# PMS2P1, Putative postmeiotic segregation increased 2-like protein 1 in Homo sapiens [A4D2B8]

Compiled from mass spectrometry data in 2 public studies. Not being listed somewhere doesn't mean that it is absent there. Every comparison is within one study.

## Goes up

- human MDA-MB-231 triple-negative breast cancer cells; cisplatin-resistant vs cisplatin-sensitive: 2-fold (n=3)

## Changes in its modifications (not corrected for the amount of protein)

- S222 and/or S228 phosphorylation (A4D2B8): human primary CD8+ T cells; prostaglandin E2 vs untreated: 2.1-fold lower (n=5)
- S234 phosphorylation (A4D2B8): human primary CD8+ T cells; prostaglandin E2 vs untreated: 2.1-fold lower (n=5)